## Mus musculus Opn1sw, Short-wave-sensitive opsin 1 [P51491]

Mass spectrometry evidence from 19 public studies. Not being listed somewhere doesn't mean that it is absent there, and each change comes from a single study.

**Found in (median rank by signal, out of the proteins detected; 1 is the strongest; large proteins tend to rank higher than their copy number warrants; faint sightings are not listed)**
cone photoreceptors  #100 of 1100 (1 study)
retina  #430 of 3800 (14 studies, middle half 280 to 890)
neural retina  #1800 of 6200 (2 studies, 480 to 3100)

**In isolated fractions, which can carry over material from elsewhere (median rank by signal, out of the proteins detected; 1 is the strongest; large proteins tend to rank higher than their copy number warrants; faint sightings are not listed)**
retina photoreceptor segments, photoreceptor segments  #160 of 3000 (1 study)
retina, membranes  #210 of 2600 (2 studies, 160 to 260)

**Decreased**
rd10 retinal degeneration vs wild type [retinas of young adult C57BL/6J mice raised in the dark until P28 then in cyclic light]: 1.7× (n=6)
Oat knockout vs heterozygous [retina of Oat mutant mouse line]: 1.9× (n=4)

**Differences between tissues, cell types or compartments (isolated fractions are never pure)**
outer nuclear layer vs photoreceptor segments, in control mice [Mus musculus]: 29× lower (n=6)